## B7Z9B8 cDNA FLJ56912, highly similar to Fibulin-2, Homo sapiens

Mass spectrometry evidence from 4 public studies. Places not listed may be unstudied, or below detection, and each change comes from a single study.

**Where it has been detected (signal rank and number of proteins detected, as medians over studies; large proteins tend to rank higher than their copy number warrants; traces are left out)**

- mitral valve [rank 74 of 780 (1 study)]
- coronary artery smooth muscle cells [rank 310 of 3600 (2 studies, 180 to 440)]
- gingival fibroblasts (Homo sapiens with Human alphaherpesvirus 1) [rank 770 of 5200 (1 study)]

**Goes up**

- human gingival fibroblasts cultured in vitro; HSV-1 infection 48 h vs 0 h: 1.5-fold (n=3)